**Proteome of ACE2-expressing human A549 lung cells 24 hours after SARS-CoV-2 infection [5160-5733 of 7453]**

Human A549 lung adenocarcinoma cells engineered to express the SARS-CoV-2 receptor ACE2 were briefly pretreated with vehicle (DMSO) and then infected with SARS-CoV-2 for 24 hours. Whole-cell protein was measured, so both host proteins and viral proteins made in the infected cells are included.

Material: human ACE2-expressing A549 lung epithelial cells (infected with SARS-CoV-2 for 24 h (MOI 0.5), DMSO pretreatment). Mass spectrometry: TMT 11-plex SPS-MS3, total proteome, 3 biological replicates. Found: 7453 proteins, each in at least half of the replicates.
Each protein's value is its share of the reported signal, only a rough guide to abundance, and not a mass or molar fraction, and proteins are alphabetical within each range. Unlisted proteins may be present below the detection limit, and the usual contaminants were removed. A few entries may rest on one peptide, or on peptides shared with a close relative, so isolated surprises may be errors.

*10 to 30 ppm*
A1BG (Alpha-1B-glycoprotein)
ABCB6 (ATP-binding cassette sub-family B member 6)
ABL1 (Tyrosine-protein kinase ABL1)
ABTB2 (Ankyrin repeat and BTB/POZ domain-containing protein 2)
ACAD10 (Acyl-CoA dehydrogenase family member 10)
ACTR5 (Actin-related protein 5)
AGAP3 (Arf-GAP with GTPase, ANK repeat and PH domain-containing protein 3)
AGMAT (Guanidino acid hydrolase, mitochondrial)
AK4 (Adenylate kinase 4, mitochondrial)
AK6 (Adenylate kinase isoenzyme 6)
ALG13 (UDP-N-acetylglucosamine transferase subunit ALG13)
ALG6 (Dolichyl pyrophosphate Man9GlcNAc2 alpha-1,3-glucosyltransferase)
ALS2 (Alsin)
AMFR (E3 ubiquitin-protein ligase AMFR)
AMPD3 (AMP deaminase 3)
ANAPC16 (Anaphase-promoting complex subunit 16)
ANAPC4 (Anaphase-promoting complex subunit 4)
ANAPC5 (Anaphase-promoting complex subunit 5)
ANK2 (Ankyrin-2)
ANKRD27 (Ankyrin repeat domain-containing protein 27)
ANKRD50 (Ankyrin repeat domain-containing protein 50)
ANKS1A (Ankyrin repeat and SAM domain-containing protein 1A)
ANKS3 (Ankyrin repeat and SAM domain-containing protein 3)
APBA2 (Amyloid-beta A4 precursor protein-binding family A member 2)
ARB2A (Cotranscriptional regulator ARB2A)
ARHGAP26 (Rho GTPase-activating protein 26)
ARID4B (AT-rich interactive domain-containing protein 4B)
ARL13B (ADP-ribosylation factor-like protein 13B)
ARL6 (ADP-ribosylation factor-like protein 6)
ARNT (Aryl hydrocarbon receptor nuclear translocator)
ATF2 (Cyclic AMP-dependent transcription factor ATF-2)
ATG12 (Ubiquitin-like protein ATG12)
ATL1 (Atlastin-1)
ATP8B1 (Phospholipid-transporting ATPase IC)
ATRAID (All-trans retinoic acid-induced differentiation factor)
ATXN1L (Ataxin-1-like)
B3GAT3 (Galactosylgalactosylxylosylprotein 3-beta-glucuronosyltransferase 3)
BAG4 (BAG family molecular chaperone regulator 4)
BAZ2A (Bromodomain adjacent to zinc finger domain protein 2A)
BBLN (Bublin coiled-coil protein)
BBS9 (Protein PTHB1)
BCS1L (Mitochondrial chaperone BCS1)
BDP1 (Transcription factor TFIIIB component B'' homolog)
BLTP3A (Bridge-like lipid transfer protein family member 3A)
BLTP3B (Bridge-like lipid transfer protein family member 3B)
BORCS7 (BLOC-1-related complex subunit 7)
BRD10 (Uncharacterized bromodomain-containing protein 10)
BRD2 (Bromodomain-containing protein 2)
C14orf119 (Uncharacterized protein C14orf119)
C19orf25 (UPF0449 protein C19orf25)
C1GALT1 (Glycoprotein-N-acetylgalactosamine 3-beta-galactosyltransferase 1)
C1GALT1C1 (C1GALT1-specific chaperone 1)
C1orf122 (Uncharacterized protein C1orf122)
C1orf174 (UPF0688 protein C1orf174)
C1orf198 (Uncharacterized protein C1orf198)
C1R (Complement C1r subcomponent)
C3orf38 (Uncharacterized protein C3orf38)
CA8 (Carbonic anhydrase-related protein)
CACNG6 (Voltage-dependent calcium channel gamma-6 subunit)
CACUL1 (CDK2-associated and cullin domain-containing protein 1)
CAPN13 (Calpain-13)
CARD10 (Caspase recruitment domain-containing protein 10)
CARMIL3 (Capping protein, Arp2/3 and myosin-I linker protein 3)
CCDC110 (Coiled-coil domain-containing protein 110)
CCDC167 (Coiled-coil domain-containing protein 167)
CCDC90B (Coiled-coil domain-containing protein 90B, mitochondrial)
CCDC9B (Coiled-coil domain-containing protein 9B)
CCM2 (Cerebral cavernous malformations 2 protein)
CCNL1 (Cyclin-L1)
CCT8L2 (T-complex protein 1 subunit theta-like 2)
CDCP1 (CUB domain-containing protein 1)
CDK16 (Cyclin-dependent kinase 16)
CDK2AP1 (Cyclin-dependent kinase 2-associated protein 1)
CDK3 (Cyclin-dependent kinase 3)
CDK5RAP1 (Mitochondrial tRNA methylthiotransferase CDK5RAP1)
CDK5RAP2 (CDK5 regulatory subunit-associated protein 2)
CENPM (Centromere protein M)
CEP112 (Centrosomal protein of 112 kDa)
CEP44 (Centrosomal protein of 44 kDa)
CEP83 (Centrosomal protein of 83 kDa)
CFAP65 (Cilia- and flagella-associated protein 65)
CHD9 (Chromodomain-helicase-DNA-binding protein 9)
CHGB (Secretogranin-1)
CHRAC1 (Chromatin accessibility complex protein 1)
CHTF18 (Chromosome transmission fidelity protein 18 homolog)
CHUK (Inhibitor of nuclear factor kappa-B kinase subunit alpha)
CHURC1 (Protein Churchill)
CIB1 (Calcium and integrin-binding protein 1)
CLDND1 (Claudin domain-containing protein 1)
COL5A2 (Collagen alpha-2(V) chain)
COL7A1 (Collagen alpha-1(VII) chain)
CORO2A (Coronin-2A)
COX14 (Cytochrome c oxidase assembly protein COX14)
COX20 (Cytochrome c oxidase assembly protein COX20, mitochondrial)
CPEB4 (Cytoplasmic polyadenylation element-binding protein 4)
CPS1 (Carbamoyl-phosphate synthase [ammonia], mitochondrial)
CPSF4 (Cleavage and polyadenylation specificity factor subunit 4)
CRELD2 (Protein disulfide isomerase CRELD2)
CRIPT (Cysteine-rich PDZ-binding protein)
CRYBG2 (Beta/gamma crystallin domain-containing protein 2)
CRYL1 (Lambda-crystallin homolog)
CUEDC2 (CUE domain-containing protein 2)
CWC22 (Pre-mRNA-splicing factor CWC22 homolog)
CWF19L2 (CWF19-like protein 2)
CXXC1 (CXXC-type zinc finger protein 1)
CYBA (Cytochrome b-245 light chain)
CYP1B1 (Cytochrome P450 1B1)
D2HGDH (D-2-hydroxyglutarate dehydrogenase, mitochondrial)
DAD1 (Dolichyl-diphosphooligosaccharide--protein glycosyltransferase subunit DAD1)
DAXX (Death domain-associated protein 6)
DCAF16 (DDB1- and CUL4-associated factor 16)
DCAF6 (DDB1- and CUL4-associated factor 6)
DCAF8 (DDB1- and CUL4-associated factor 8)
DCUN1D4 (DCN1-like protein 4)
DDX49 (Probable ATP-dependent RNA helicase DDX49)
DENND4A (C-myc promoter-binding protein)
DENND6A (Protein DENND6A)
DERPC (Decreased expression in renal and prostate cancer protein)
DGAT1 (Diacylglycerol O-acyltransferase 1)
DGUOK (Deoxyguanosine kinase, mitochondrial)
DHX32 (Putative pre-mRNA-splicing factor ATP-dependent RNA helicase DHX32)
DKK1 (Dickkopf-related protein 1)
DMXL1 (DmX-like protein 1)
DMXL2 (DmX-like protein 2)
DNAJB2 (DnaJ homolog subfamily B member 2)
DNAJC21 (DnaJ homolog subfamily C member 21)
DNAJC25 (DnaJ homolog subfamily C member 25)
DNASE1L1 (Deoxyribonuclease-1-like 1)
DNHD1 (Dynein heavy chain domain-containing protein 1)
DNTTIP1 (Deoxynucleotidyltransferase terminal-interacting protein 1)
DOCK6 (Dedicator of cytokinesis protein 6)
DPH6 (Diphthine--ammonia ligase)
DPY19L1 (Protein C-mannosyl-transferase DPY19L1)
DRAP1 (Dr1-associated corepressor)
DROSHA (Ribonuclease 3)
DTD2 (D-aminoacyl-tRNA deacylase 2)
DVL3 (Segment polarity protein dishevelled homolog DVL-3)
DYDC2 (DPY30 domain-containing protein 2)
DYRK1A (Dual specificity tyrosine-phosphorylation-regulated kinase 1A)
EDEM3 (ER degradation-enhancing alpha-mannosidase-like protein 3)
EDRF1 (Erythroid differentiation-related factor 1)
EFCAB3 (EF-hand calcium-binding domain-containing protein 3)
EIF4EBP2 (Eukaryotic translation initiation factor 4E-binding protein 2)
ELF3 (ETS-related transcription factor Elf-3)
ELOVL1 (Very long chain fatty acid elongase 1)
ELOVL5 (Very long chain fatty acid elongase 5)
ELP5 (Elongator complex protein 5)
EML3 (Echinoderm microtubule-associated protein-like 3)
ENOSF1 (Mitochondrial enolase superfamily member 1)
EP300 (Histone acetyltransferase p300)
EPB41L4B (Band 4.1-like protein 4B)
EPB41L5 (Band 4.1-like protein 5)
EPHA4 (Ephrin type-A receptor 4)
ERCC1 (DNA excision repair protein ERCC-1)
ERCC4 (DNA repair endonuclease XPF)
ETV6 (Transcription factor ETV6)
EXD2 (Exonuclease 3'-5' domain-containing protein 2)
EXOG (Nuclease EXOG, mitochondrial)
FAM111A (Serine protease FAM111A)
FAM117B (Protein FAM117B)
FAM133B (Protein FAM133B)
FAM219A (Protein FAM219A)
FARP1 (FERM, ARHGEF and pleckstrin domain-containing protein 1)
FBXO28 (F-box only protein 28)
FBXO38 (F-box only protein 38)
FBXW12 (F-box/WD repeat-containing protein 12)
FEM1B (Protein fem-1 homolog B)
FHL1 (Four and a half LIM domains protein 1)
FIGNL1 (Fidgetin-like protein 1)
FKRP (Ribitol 5-phosphate transferase FKRP)
FOXO3 (Forkhead box protein O3)
FPGS (Folylpolyglutamate synthase, mitochondrial)
FRMD8 (FERM domain-containing protein 8)
GALC (Galactocerebrosidase)
GATM (Glycine amidinotransferase, mitochondrial)
GCFC2 (Intron Large complex component GCFC2)
GCNT3 (Beta-1,3-galactosyl-O-glycosyl-glycoprotein beta-1,6-N-acetylglucosaminyltransferase 3)
GDE1 (Glycerophosphodiester phosphodiesterase 1)
GET1 (Guided entry of tail-anchored proteins factor 1)
GFER (FAD-linked sulfhydryl oxidase ALR)
GGACT (Gamma-glutamylaminecyclotransferase)
GKAP1 (G kinase-anchoring protein 1)
GLMN (Glomulin)
GMEB1 (Glucocorticoid modulatory element-binding protein 1)
GMNN (Geminin)
GNB5 (Guanine nucleotide-binding protein subunit beta-5)
GNPDA2 (Glucosamine-6-phosphate deaminase 2)
GOLGA8Q (Golgin subfamily A member 8Q)
GPALPP1 (GPALPP motifs-containing protein 1)
GPN1 (GPN-loop GTPase 1)
GPRIN3 (G protein-regulated inducer of neurite outgrowth 3)
GSTM3 (Glutathione S-transferase Mu 3)
GTPBP3 (5-taurinomethyluridine-[tRNA] synthase subunit GTPB3, mitochondrial)
GUK1 (Guanylate kinase)
GYG2 (Glycogenin-2)
HAUS3 (HAUS augmin-like complex subunit 3)
HAUS6 (HAUS augmin-like complex subunit 6)
HAUS8 (HAUS augmin-like complex subunit 8)
HAX1 (HCLS1-associated protein X-1)
HDAC3 (Histone deacetylase 3)
HERC1 (Probable E3 ubiquitin-protein ligase HERC1)
HEXD (Hexosaminidase D)
HEXIM2 (Protein HEXIM2)
HIRA (Protein HIRA)
HMGN5 (High mobility group nucleosome-binding domain-containing protein 5)
HMGXB4 (HMG domain-containing protein 4)
HPS5 (BLOC-2 complex member HPS5)
ICMT (Protein-S-isoprenylcysteine O-methyltransferase)
IFT80 (Intraflagellar transport protein 80 homolog)
IMP3 (U3 small nucleolar ribonucleoprotein protein IMP3)
INIP (SOSS complex subunit C)
INSR (Insulin receptor)
INTS12 (Integrator complex subunit 12)
INTS5 (Integrator complex subunit 5)
IPO13 (Importin-13)
ISG20L2 (Interferon-stimulated 20 kDa exonuclease-like 2)
ITFG1 (T-cell immunomodulatory protein)
ITM2C (Integral membrane protein 2C)
JAK3 (Tyrosine-protein kinase JAK3)
JARID2 (Protein Jumonji)
JTB (Protein JTB)
JUND (Transcription factor JunD)
KANSL1 (KAT8 regulatory NSL complex subunit 1)
KANSL3 (KAT8 regulatory NSL complex subunit 3)
KATNA1 (Katanin p60 ATPase-containing subunit A1)
KCTD10 (BTB/POZ domain-containing adapter for CUL3-mediated RhoA degradation protein 3)
KCTD9 (BTB/POZ domain-containing protein KCTD9)
KHDC4 (KH homology domain-containing protein 4)
KHNYN (Protein KHNYN)
KIAA1191 (Putative monooxygenase p33MONOX)
KIAA2013 (Uncharacterized protein KIAA2013)
KIF13A (Kinesin-like protein KIF13A)
KIF1A (Kinesin-like protein KIF1A)
KIFC1 (Kinesin-like protein KIFC1)
KLHDC2 (Kelch domain-containing protein 2)
KMT2D (Histone-lysine N-methyltransferase 2D)
KNSTRN (Small kinetochore-associated protein)
KSR1 (Kinase suppressor of Ras 1)
LAMA1 (Laminin subunit alpha-1)
LAMTOR4 (Ragulator complex protein LAMTOR4)
LAPTM4A (Lysosomal-associated transmembrane protein 4A)
LDLRAP1 (Low density lipoprotein receptor adapter protein 1)
LENG8 (Leukocyte receptor cluster member 8)
LENG9 (Leukocyte receptor cluster member 9)
LMBRD1 (Lysosomal cobalamin transport escort protein LMBD1)
LPAR1 (Lysophosphatidic acid receptor 1)
LRCH3 (DISP complex protein LRCH3)
LRMDA (Leucine-rich melanocyte differentiation-associated protein)
LRP10 (Low-density lipoprotein receptor-related protein 10)
LRRC1 (Leucine-rich repeat-containing protein 1)
LRRC14 (Leucine-rich repeat-containing protein 14)
LUM (Lumican)
LYST (Lysosomal-trafficking regulator)
MACO1 (Macoilin)
MALT1 (Mucosa-associated lymphoid tissue lymphoma translocation protein 1)
MAN1A2 (Mannosyl-oligosaccharide 1,2-alpha-mannosidase IB)
MAN2B1 (Lysosomal alpha-mannosidase)
MAP3K4 (Mitogen-activated protein kinase kinase kinase 4)
MARCHF5 (E3 ubiquitin-protein ligase MARCHF5)
MARS2 (Methionine--tRNA ligase, mitochondrial)
MEAF6 (Chromatin modification-related protein MEAF6)
MED17 (Mediator of RNA polymerase II transcription subunit 17)
MED27 (Mediator of RNA polymerase II transcription subunit 27)
MED8 (Mediator of RNA polymerase II transcription subunit 8)
MED9 (Mediator of RNA polymerase II transcription subunit 9)
MEF2D (Myocyte-specific enhancer factor 2D)
MELK (Maternal embryonic leucine zipper kinase)
METTL26 (Methyltransferase-like 26)
METTL5 (rRNA N(6)-adenosine-methyltransferase METTL5)
MGA (MAX gene-associated protein)
MGAT2 (Alpha-1,6-mannosyl-glycoprotein 2-beta-N-acetylglucosaminyltransferase)
MGST2 (Microsomal glutathione S-transferase 2)
MIEF1 (Mitochondrial dynamics protein MIEF1)
MITF (Microphthalmia-associated transcription factor)
MKLN1 (Muskelin)
MMP14 (Matrix metalloproteinase-14)
MOB3A (MOB kinase activator 3A)
MOCOS (Molybdenum cofactor sulfurase)
MOCS2 (Molybdopterin synthase catalytic subunit)
MORC4 (MORC family CW-type zinc finger protein 4)
MPG (DNA-3-methyladenine glycosylase)
MPP1 (55 kDa erythrocyte membrane protein)
MROH1 (Maestro heat-like repeat-containing protein family member 1)
MSRB2 (Methionine-R-sulfoxide reductase B2, mitochondrial)
MST1R (Macrophage-stimulating protein receptor)
MTCL2 (Microtubule cross-linking factor 2)
MTFP1 (Mitochondrial fission process protein 1)
MTHFSD (Methenyltetrahydrofolate synthase domain-containing protein)
MTSS2 (Protein MTSS 2)
MUC1 (Mucin-1)
MYO19 (Unconventional myosin-XIX)
NAB1 (NGFI-A-binding protein 1)
NAXD (ATP-dependent (S)-NAD(P)H-hydrate dehydratase)
NBEAL1 (Neurobeachin-like protein 1)
NBEAL2 (Neurobeachin-like protein 2)
NECAP1 (Adaptin ear-binding coat-associated protein 1)
NFAT5 (Nuclear factor of activated T-cells 5)
NFIC (Nuclear factor 1 C-type)
NGLY1 (Peptide-N(4)-(N-acetyl-beta-glucosaminyl)asparagine amidase)
NGRN (Neugrin)
NHLRC3 (NHL repeat-containing protein 3)
NKTR (NK-tumor recognition protein)
NLRX1 (NLR family member X1)
NME6 (Nucleoside diphosphate kinase 6)
NOTCH2 (Neurogenic locus notch homolog protein 2)
NR2C2AP (Nuclear receptor 2C2-associated protein)
NR3C2 (Mineralocorticoid receptor)
NRF1 (Nuclear respiratory factor 1)
NSUN4 (5-cytosine rRNA methyltransferase NSUN4)
NT5DC3 (5'-nucleotidase domain-containing protein 3)
NTAN1 (Protein N-terminal asparagine amidohydrolase)
NUDT18 (8-oxo-dGDP phosphatase NUDT18)
NUDT2 (Bis(5'-nucleosyl)-tetraphosphatase [asymmetrical])
NXT1 (NTF2-related export protein 1)
ODC1 (Ornithine decarboxylase)
OFD1 (Centriole and centriolar satellite protein OFD1)
OPA3 (Optic atrophy 3 protein)
OPLAH (5-oxoprolinase)
ORC5 (Origin recognition complex subunit 5)
OSBPL1A (Oxysterol-binding protein-related protein 1)
OSBPL2 (Oxysterol-binding protein-related protein 2)
OSBPL5 (Oxysterol-binding protein-related protein 5)
OSGEPL1 (tRNA N6-adenosine threonylcarbamoyltransferase, mitochondrial)
OXNAD1 (Oxidoreductase NAD-binding domain-containing protein 1)
P2RX4 (P2X purinoceptor 4)
P3H4 (Endoplasmic reticulum protein SC65)
PACS2 (Phosphofurin acidic cluster sorting protein 2)
PAFAH2 (Platelet-activating factor acetylhydrolase 2, cytoplasmic)
PARD6B (Partitioning defective 6 homolog beta)
PARL (Presenilin-associated rhomboid-like protein, mitochondrial)
PARS2 (Probable proline--tRNA ligase, mitochondrial)
PCGF2 (Polycomb group RING finger protein 2)
PCLAF (PCNA-associated factor)
PCNT (Pericentrin)
PDSS2 (All trans-polyprenyl-diphosphate synthase PDSS2)
PEX11B (Peroxisomal membrane protein 11B)
PEX13 (Peroxisomal membrane protein PEX13)
PEX16 (Peroxisomal membrane protein PEX16)
PEX6 (Peroxisomal ATPase PEX6)
PGK2 (Phosphoglycerate kinase 2)
PHC3 (Polyhomeotic-like protein 3)
PHF20L1 (PHD finger protein 20-like protein 1)
PHF21A (PHD finger protein 21A)
PIAS1 (E3 SUMO-protein ligase PIAS1)
PIBF1 (Progesterone-induced-blocking factor 1)
PIEZO1 (Piezo-type mechanosensitive ion channel component 1)
PIK3R1 (Phosphatidylinositol 3-kinase regulatory subunit alpha)
PIMREG (Protein PIMREG)
PINX1 (PIN2/TERF1-interacting telomerase inhibitor 1)
PIP5K1A (Phosphatidylinositol 4-phosphate 5-kinase type-1 alpha)
PIP5K1C (Phosphatidylinositol 4-phosphate 5-kinase type-1 gamma)
PLEKHB2 (Pleckstrin homology domain-containing family B member 2)
PLEKHF2 (Pleckstrin homology domain-containing family F member 2)
PLEKHG2 (Pleckstrin homology domain-containing family G member 2)
PLGRKT (Plasminogen receptor (KT))
PLK1 (Serine/threonine-protein kinase PLK1)
PLPP2 (Phospholipid phosphatase 2)
PLPP6 (Polyisoprenoid diphosphate/phosphate phosphohydrolase PLPP6)
PLXNA1 (Plexin-A1)
PLXNB1 (Plexin-B1)
PMS2P11 (Putative postmeiotic segregation increased 2-like protein 11)
PNPLA4 (Patatin-like phospholipase domain-containing protein 4)
POGK (Pogo transposable element with KRAB domain)
POGLUT2 (Protein O-glucosyltransferase 2)
POLE (DNA polymerase epsilon catalytic subunit A)
POLG (DNA polymerase subunit gamma-1)
POLR1F (DNA-directed RNA polymerase I subunit RPA43)
POLR2K (DNA-directed RNA polymerases I, II, and III subunit RPABC4)
POLR3B (DNA-directed RNA polymerase III subunit RPC2)
POMP (Proteasome maturation protein)
POP4 (Ribonuclease P protein subunit p29)
PPFIBP2 (Liprin-beta-2)
PPM1H (Protein phosphatase 1H)
PPP1R13B (Apoptosis-stimulating of p53 protein 1)
PPP1R14A (Protein phosphatase 1 regulatory subunit 14A)
PPP1R14B (Protein phosphatase 1 regulatory subunit 14B)
PPP1R37 (Protein phosphatase 1 regulatory subunit 37)
PPP2R2D (Serine/threonine-protein phosphatase 2A 55 kDa regulatory subunit B delta isoform)
PPP3CC (Serine/threonine-protein phosphatase 2B catalytic subunit gamma isoform)
PPP6R2 (Serine/threonine-protein phosphatase 6 regulatory subunit 2)
PRAF2 (PRA1 family protein 2)
PRMT7 (Protein arginine N-methyltransferase 7)
PRMT9 (Protein arginine N-methyltransferase 9)
PRPF38A (Pre-mRNA-splicing factor 38A)
PRUNE1 (Exopolyphosphatase PRUNE1)
PSEN1 (Presenilin-1)
PTP4A2 (Protein tyrosine phosphatase type IVA 2)
PTRH1 (Peptidyl-tRNA hydrolase)
PTS (6-pyruvoyl tetrahydrobiopterin synthase)
PYGO2 (Pygopus homolog 2)
QRSL1 (Glutamyl-tRNA(Gln) amidotransferase subunit A, mitochondrial)
QSER1 (Glutamine and serine-rich protein 1)
QSOX2 (Sulfhydryl oxidase 2)
QTRT1 (Queuine tRNA-ribosyltransferase catalytic subunit 1)
RAB11FIP2 (Rab11 family-interacting protein 2)
RAB12 (Ras-related protein Rab-12)
RAB22A (Ras-related protein Rab-22A)
RAB24 (Ras-related protein Rab-24)
RAB29 (Ras-related protein Rab-7L1)
RAB3IL1 (Guanine nucleotide exchange factor for Rab-3A)
RABAC1 (Prenylated Rab acceptor protein 1)
RABGAP1L (Rab GTPase-activating protein 1-like)
RAD18 (E3 ubiquitin-protein ligase RAD18)
RAD9A (Cell cycle checkpoint control protein RAD9A)
RALGAPB (Ral GTPase-activating protein subunit beta)
RALGPS2 (Ras-specific guanine nucleotide-releasing factor RalGPS2)
RANBP10 (Ran-binding protein 10)
RANBP9 (Ran-binding protein 9)
RANGRF (Ran guanine nucleotide release factor)
RARS2 (Probable arginine--tRNA ligase, mitochondrial)
RASSF7 (Ras association domain-containing protein 7)
RBL2 (Retinoblastoma-like protein 2)
RBM20 (RNA-binding protein 20)
RBM7 (RNA-binding protein 7)
REST (RE1-silencing transcription factor)
RGS19 (Regulator of G-protein signaling 19)
RNASEH1 (Ribonuclease H1)
RNASEH2C (Ribonuclease H2 subunit C)
RNF126 (E3 ubiquitin-protein ligase RNF126)
RNF170 (E3 ubiquitin-protein ligase RNF170)
RNF181 (E3 ubiquitin-protein ligase RNF181)
RNF25 (E3 ubiquitin-protein ligase RNF25)
RNPC3 (RNA-binding region-containing protein 3)
RP1 (Oxygen-regulated protein 1)
RPP25L (Ribonuclease P protein subunit p25-like protein)
RPS6KA5 (Ribosomal protein S6 kinase alpha-5)
RPS6KB2 (Ribosomal protein S6 kinase beta-2)
RSBN1L (Lysine-specific demethylase RSBN1L)
RTTN (Rotatin)
RUSF1 (RUS family member 1)
RWDD2B (RWD domain-containing protein 2B)
SAC3D1 (SAC3 domain-containing protein 1)
SAMD1 (Sterile alpha motif domain-containing protein 1)
SARM1 (NAD(+) hydrolase SARM1)
SCD5 (Stearoyl-CoA desaturase 5)
SCRN3 (Secernin-3)
SDE2 (Splicing regulator SDE2)
SEC61G (Protein transport protein Sec61 subunit gamma)
SELENOF (Selenoprotein F)
SEMA3C (Semaphorin-3C)
SEPSECS (O-phosphoseryl-tRNA(Sec) selenium transferase)
SEPTIN6 (Septin-6)
SERINC3 (Serine incorporator 3)
SERPINE2 (Glia-derived nexin)
SETD1A (Histone-lysine N-methyltransferase SETD1A)
SEZ6L2 (Seizure 6-like protein 2)
SFXN2 (Sideroflexin-2)
SGF29 (SAGA-associated factor 29)
SH3BP4 (SH3 domain-binding protein 4)
SH3D19 (SH3 domain-containing protein 19)
SHROOM3 (Protein Shroom3)
SIL1 (Nucleotide exchange factor SIL1)
SIRT2 (NAD-dependent protein deacetylase sirtuin-2)
SIRT3 (NAD-dependent protein deacetylase sirtuin-3, mitochondrial)
SKA1 (SKA complex subunit 1)
SLBP (Histone RNA hairpin-binding protein)
SLC12A4 (Solute carrier family 12 member 4)
SLC12A6 (Solute carrier family 12 member 6)
SLC1A4 (Neutral amino acid transporter A)
SLC25A15 (Mitochondrial ornithine transporter 1)
SLC25A20 (Mitochondrial carnitine/acylcarnitine carrier protein)
SLC35E1 (Solute carrier family 35 member E1)
SLC38A1 (Sodium-coupled neutral amino acid symporter 1)
SLC38A2 (Sodium-coupled neutral amino acid symporter 2)
SLC38A9 (Neutral amino acid transporter 9)
SLC7A1 (High affinity cationic amino acid transporter 1)
SLC7A8 (Large neutral amino acids transporter small subunit 2)
SLCO3A1 (Solute carrier organic anion transporter family member 3A1)
SLMAP (Sarcolemmal membrane-associated protein)
SMIM12 (Small integral membrane protein 12)
SMPDL3B (Acid sphingomyelinase-like phosphodiesterase 3b)
SMURF1 (E3 ubiquitin-protein ligase SMURF1)
SMYD2 (N-lysine methyltransferase SMYD2)
SNAPC4 (snRNA-activating protein complex subunit 4)
SNX18 (Sorting nexin-18)
SPARCL1 (SPARC-like protein 1)
SPATA31D3 (Spermatogenesis-associated protein 31D3)
SPDL1 (Protein Spindly)
SPPL2B (Signal peptide peptidase-like 2B)
SREK1IP1 (Protein SREK1IP1)
ST7 (Suppressor of tumorigenicity 7 protein)
STARD3NL (STARD3 N-terminal-like protein)
STX16 (Syntaxin-16)
SUDS3 (Sin3 histone deacetylase corepressor complex component SDS3)
SUPT20H (Transcription factor SPT20 homolog)
SYNGAP1 (Ras/Rap GTPase-activating protein SynGAP)
TAF1 (Transcription initiation factor TFIID subunit 1)
TAF3 (Transcription initiation factor TFIID subunit 3)
TAF6 (Transcription initiation factor TFIID subunit 6)
TAOK2 (Serine/threonine-protein kinase TAO2)
TBP (TATA-box-binding protein)
TCEAL1 (Transcription elongation factor A protein-like 1)
TCIRG1 (V-type proton ATPase 116 kDa subunit a 3)
TEFM (Transcription elongation factor, mitochondrial)
TGIF1 (Homeobox protein TGIF1)
THTPA (Thiamine-triphosphatase)
TIPIN (TIMELESS-interacting protein)
TLK2 (Serine/threonine-protein kinase tousled-like 2)
TMEM120A (Transmembrane protein 120A)
TMEM132A (Transmembrane protein 132A)
TMEM135 (Transmembrane protein 135)
TMEM176B (Transmembrane protein 176B)
TMEM179B (Transmembrane protein 179B)
TMEM192 (Transmembrane protein 192)
TMEM51 (Transmembrane protein 51)
TMEM87A (Transmembrane protein 87A)
TMEM9 (Proton-transporting V-type ATPase complex assembly regulator TMEM9)
TMEM97 (Sigma intracellular receptor 2)
TMSB15A (Thymosin beta-15A)
TNFAIP1 (BTB/POZ domain-containing adapter for CUL3-mediated RhoA degradation protein 2)
TNFAIP3 (Tumor necrosis factor alpha-induced protein 3)
TNRC6B (Trinucleotide repeat-containing gene 6B protein)
TOE1 (Target of EGR1 protein 1)
TONSL (Tonsoku-like protein)
TOP3B (DNA topoisomerase 3-beta-1)
TRAPPC6A (Trafficking protein particle complex subunit 6A)
TREX1 (Three-prime repair exonuclease 1)
TRIM3 (Tripartite motif-containing protein 3)
TRIM32 (E3 ubiquitin-protein ligase TRIM32)
TRIO (Triple functional domain protein)
TRMT1 (tRNA (guanine(26)-N(2))-dimethyltransferase)
TRMT10A (tRNA methyltransferase 10 homolog A)
TRMT61B (tRNA (adenine(58)-N(1))-methyltransferase, mitochondrial)
TSC22D4 (TSC22 domain family protein 4)
TSEN54 (tRNA-splicing endonuclease subunit Sen54)
TSPAN6 (Tetraspanin-6)
TSPO (Translocator protein)
TSPYL2 (Testis-specific Y-encoded-like protein 2)
TTC14 (Tetratricopeptide repeat protein 14)
TTC16 (Tetratricopeptide repeat protein 16)
TTF1 (Transcription termination factor 1)
TUBGCP5 (Gamma-tubulin complex component 5)
TUFT1 (Tuftelin)
TWSG1 (Twisted gastrulation protein homolog 1)
TYMP (Thymidine phosphorylase)
UBA52 (Ubiquitin-ribosomal protein eL40 fusion protein)
UBL7 (Ubiquitin-like protein 7)
UBN2 (Ubinuclein-2)
UBR1 (E3 ubiquitin-protein ligase UBR1)
UCKL1 (Uridine-cytidine kinase-like 1)
UPK1B (Uroplakin-1b)
USP19 (Ubiquitin carboxyl-terminal hydrolase 19)
USP25 (Ubiquitin carboxyl-terminal hydrolase 25)
USP34 (Ubiquitin carboxyl-terminal hydrolase 34)
USP4 (Ubiquitin carboxyl-terminal hydrolase 4)
VANGL1 (Vang-like protein 1)
VIL1 (Villin-1)
VPS37B (Vacuolar protein sorting-associated protein 37B)
VPS39 (Vam6/Vps39-like protein)
WAC (WW domain-containing adapter protein with coiled-coil)
WASHC2C (WASH complex subunit 2C)
WDR54 (WD repeat-containing protein 54)
WDR91 (WD repeat-containing protein 91)
WFS1 (Wolframin)
WIPI1 (WD repeat domain phosphoinositide-interacting protein 1)
YJU2 (Splicing factor YJU2)
YRDC (Threonylcarbamoyl-AMP synthase)
ZBTB21 (Zinc finger and BTB domain-containing protein 21)
ZCCHC17 (Zinc finger CCHC domain-containing protein 17)
ZDHHC17 (Palmitoyltransferase ZDHHC17)
ZFAND5 (AN1-type zinc finger protein 5)
ZFX (Zinc finger X-chromosomal protein)
ZFYVE27 (Protrudin)
ZNF148 (Zinc finger protein 148)
ZNF217 (Zinc finger protein 217)
ZNF280D (Zinc finger protein 280D)
ZNF384 (Zinc finger protein 384)
ZNF507 (Zinc finger protein 507)
ZNF581 (Zinc finger protein 581)
ZNF668 (Zinc finger protein 668)
ZNF687 (Zinc finger protein 687)
ZNF787 (Zinc finger protein 787)
ZNHIT2 (Zinc finger HIT domain-containing protein 2)
ZSWIM8 (Zinc finger SWIM domain-containing protein 8)